Bos taurus SCAMP1 (Secretory carrier-associated membrane protein) [Q3T0D2]

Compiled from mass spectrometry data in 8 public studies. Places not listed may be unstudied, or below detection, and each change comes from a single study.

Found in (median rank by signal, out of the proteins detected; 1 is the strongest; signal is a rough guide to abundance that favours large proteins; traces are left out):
  cerebral cortex	#570 of 1200 (1 study)
  cumulus cells	#830 of 2100 (1 study)
  arcuate nucleus	#1800 of 4300 (1 study)
  testis	#1800 of 4400 (1 study)
  anterior pituitary	#1800 of 3800 (1 study)
  myoblasts	#2500 of 4800 (1 study)

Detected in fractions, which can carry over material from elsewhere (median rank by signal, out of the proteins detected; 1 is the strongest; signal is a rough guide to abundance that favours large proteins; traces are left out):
  rod outer segments, membranes	#530 of 2900 (1 study)
  seminal plasma, extracellular vesicles	#470 of 1800 (1 study)